Macaca mulatta NDUFA5 (NADH dehydrogenase [ubiquinone] 1 alpha subcomplex subunit 5)

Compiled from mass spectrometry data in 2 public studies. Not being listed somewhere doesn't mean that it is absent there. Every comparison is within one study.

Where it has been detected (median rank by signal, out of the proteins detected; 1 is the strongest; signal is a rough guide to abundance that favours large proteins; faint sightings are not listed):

heart	no. 180 of 3300 (1 study)
dorsolateral prefrontal cortex	no. 140 of 1100 (1 study)
supramarginal gyrus	no. 330 of 6200 (1 study)
hippocampus	no. 400 of 5800 (1 study)
kidney	no. 460 of 5900 (1 study)
frontal pole	no. 600 of 6000 (1 study)
superior temporal gyrus	no. 600 of 6000 (1 study)
pituitary gland	no. 710 of 7200 (1 study)
hypothalamus	no. 680 of 6100 (1 study)
primary visual cortex	no. 340 of 1200 (1 study)
cecum	no. 790 of 6500 (1 study)
skeletal muscle	no. 460 of 2000 (1 study)
skin of back	no. 810 of 5300 (1 study)
adrenal gland	no. 980 of 7100 (1 study)
stomach	no. 990 of 6600 (1 study)
thymus	no. 1200 of 6800 (1 study)
entorhinal cortex	no. 550 of 1300 (1 study)
pancreas	no. 1200 of 5300 (1 study)
aortic arch	no. 1100 of 4800 (1 study)
ileocecum	no. 1200 of 5300 (1 study)
liver	no. 1100 of 4900 (1 study)
thyroid gland	no. 1200 of 5000 (1 study)
duodenum	no. 1300 of 5900 (1 study)
spleen	no. 1500 of 6400 (1 study)
lung	no. 1500 of 6200 (1 study)
femoral artery	no. 1200 of 3500 (1 study)
fallopian tube	no. 1700 of 6400 (1 study)
facial skin	no. 1400 of 3400 (1 study)
femoral vein	no. 1400 of 3300 (1 study)
uterus	no. 1800 of 4800 (1 study)
carotid artery	no. 2000 of 4500 (1 study)